## Chlamydomonas reinhardtii CHLRE_16g682100v5 Ketoreductase domain-containing protein

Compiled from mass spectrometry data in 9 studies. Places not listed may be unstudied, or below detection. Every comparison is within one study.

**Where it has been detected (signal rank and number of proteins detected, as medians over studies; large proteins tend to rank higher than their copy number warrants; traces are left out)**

cultured cells  no. 1600 of 2700 (9 studies, middle half 1200 to 1900)

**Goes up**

Chlamydomonas reinhardtii CC-4349 cells grown photoautotrophically | very low CO2 (24 h) vs high CO2, in wild type | 2× (n=6)
Chlamydomonas reinhardtii CC-4349 cells grown photoautotrophically | very low CO2 (24 h) vs high CO2, in CP12 deletion mutant | 2.3× (n=6)